Mus musculus Sept8 Septin-8

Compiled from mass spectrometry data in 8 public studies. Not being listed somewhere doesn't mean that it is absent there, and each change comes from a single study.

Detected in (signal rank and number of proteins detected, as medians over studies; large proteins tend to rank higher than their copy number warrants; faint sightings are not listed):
* lens fiber cells  no. 650 of 2300 (1 study)
* cortical astrocytes  no. 1800 of 6500 (1 study)
* kidney (Mus musculus with Mouse kidney parvovirus)  no. 1000 of 2100 (1 study)
* muscle  no. 1900 of 3500 (1 study)
* NSC-34 cells  no. 2600 of 6300 (1 study)
* MH22a cells  no. 3500 of 6300 (1 study)
* N9 microglia  no. 3700 of 6300 (1 study)

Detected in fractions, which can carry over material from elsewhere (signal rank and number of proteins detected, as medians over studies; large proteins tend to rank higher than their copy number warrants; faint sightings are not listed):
* hippocampus, autophagic vesicles  no. 380 of 1800 (1 study)
* cultured cancer cell lines, extracellular vesicles  no. 330 of 1400 (1 study)

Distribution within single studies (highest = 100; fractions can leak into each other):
* brain 100, kidney 12, liver 9

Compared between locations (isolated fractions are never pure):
* kidney vs brain — Mus musculus — 8.2-fold lower (n=2)
* liver vs brain — Mus musculus — 11-fold lower (n=2)